**Dissolved organic molecules in sea foam during a 2020 California red tide**

Sea foam that formed along the northern San Diego coast during a red tide in April and May 2020 was sampled. Foam builds up from surface-active organic material released by the bloom, such as phytoplankton exudates and cell debris. Its dissolved organic matter was concentrated on a PPL solid-phase extraction resin and analysed by LC-MS/MS in both ion modes. Compounds were named by matching fragment spectra to libraries.

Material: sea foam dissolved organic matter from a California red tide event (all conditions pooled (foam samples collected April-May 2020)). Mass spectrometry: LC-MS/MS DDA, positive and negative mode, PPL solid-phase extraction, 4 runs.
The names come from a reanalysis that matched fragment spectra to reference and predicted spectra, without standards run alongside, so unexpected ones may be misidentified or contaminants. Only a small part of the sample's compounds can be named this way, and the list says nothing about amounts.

Asp-Phe: seen in 4 of 4 runs; Asparaginyl-phenylalanine: seen in 4 of 4 runs; Dihydroactinidiolide: seen in 4 of 4 runs; Glycyl-phenylalanine: seen in 4 of 4 runs; Kynurenine: seen in 4 of 4 runs; N-Formylkynurenine: seen in 4 of 4 runs; N6-Succinyladenosine: seen in 4 of 4 runs; Pantothenic acid: seen in 4 of 4 runs; Tyrosyl-proline: seen in 4 of 4 runs; Glu-Tyr: seen in 2 of 4 runs.

Many of the matches are small peptides containing aromatic residues, such as Asp-Phe, glycyl-phenylalanine and tyrosyl-proline, which are consistent with breakdown of proteins from bloom cells. Kynurenine and N-formylkynurenine are products of tryptophan oxidation, and pantothenic acid (vitamin B5) and N6-succinyladenosine are ordinary cellular metabolites that could have been released from lysed cells.